== Angio-associated, migratory cell protein (Aamp) in Rattus norvegicus ==

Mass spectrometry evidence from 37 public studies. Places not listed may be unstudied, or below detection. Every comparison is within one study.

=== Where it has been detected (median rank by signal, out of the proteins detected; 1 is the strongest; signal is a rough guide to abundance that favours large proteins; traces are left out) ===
testis	rank 1100 of 4400 (2 studies, 960 to 1300)
heart primordium	rank 1500 of 7200 (1 study)
primitive heart tube	rank 1700 of 7100 (1 study)
spermatocytes	rank 1500 of 4300 (1 study)
spermatids	rank 1500 of 4200 (1 study)
thymus	rank 1700 of 3800 (1 study)
cultured neuronal cells	rank 2200 of 6300 (1 study)
RCS cells	rank 1700 of 3400 (1 study)
liver	rank 2100 of 4600 (3 studies, 980 to 4600)
oligodendrocyte precursor cells	rank 1900 of 3400 (1 study)
astrocytes	rank 1900 of 3700 (1 study)
PC12 cells	rank 2100 of 3900 (1 study)
medial prefrontal cortex	rank 2500 of 4500 (1 study)
bone marrow mesenchymal stromal cells	rank 3300 of 7300 (1 study)
kidney tubules	rank 3000 of 5900 (1 study)
kidney	rank 3400 of 7300 (3 studies, 3400 to 4200)
neurointermediate lobe of pituitary	rank 3400 of 7400 (2 studies, 3100 to 3800)
hippocampus	rank 3100 of 5600 (5 studies, 2500 to 4300)
left ventricle	rank 3100 of 5400 (1 study)
nucleus accumbens	rank 3300 of 5900 (2 studies, 2600 to 4000)
trigeminal ganglion	rank 3000 of 4800 (1 study)
right ventricle	rank 3200 of 5300 (1 study)
R28 cells	rank 2900 of 4200 (1 study)
spinal cord	rank 3800 of 6900 (2 studies, 2900 to 4800)
frontal cortex	rank 3200 of 4800 (1 study)
right atrium	rank 3600 of 5700 (1 study)
NR8383 cells	rank 3700 of 6000 (1 study)
left atrium	rank 3600 of 5600 (1 study)
heart	rank 3700 of 5700 (2 studies, 3200 to 4200)
INS-1E cells	rank 5000 of 10000 (1 study)
cardiomyocytes	rank 3800 of 5500 (1 study)

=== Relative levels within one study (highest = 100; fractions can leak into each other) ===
testis 100, kidney 22, lung 18, skeletal muscle 12
fractions of INS-1E cells: cytoplasm 100, whole 41, nucleus 9, membranes 6

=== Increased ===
3 days of differentiation vs undifferentiated myoblasts — membrane-enriched fraction of rat L6 myoblast cell line differentiated into myotubes — 1.3× (n=3)
7-day myotubes vs undifferentiated myoblasts — membrane-enriched fraction of rat L6 myoblast cell line differentiated into myotubes — 1.6× (n=3)
Tbx18 transduction vs GFP transduction — neonatal rat ventricular myocytes in culture — 1.4× (n=5)
iE-DAP with CDX vs iE-DAP alone — rat alveolar macrophage NR8383 cells — 1.5× (n=4)

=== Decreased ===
Torin1 vs untreated, Fam134a knockout — rat RCS chondrosarcoma cells — 1.5× (n=4)
Torin1 vs untreated, Fam134a/b/c triple knockout — rat RCS chondrosarcoma cells — 1.7× (n=4)

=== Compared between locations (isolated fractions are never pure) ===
cytoplasm vs total lysate — Rattus norvegicus INS-1E cells — 1.9× higher (n=3)
membrane fraction vs total lysate — Rattus norvegicus INS-1E cells — 7.8× lower (n=3)
nucleus vs total lysate — Rattus norvegicus INS-1E cells — 5.1× lower (n=3)
testis vs kidney — Rattus norvegicus — 4.6× higher (n=4)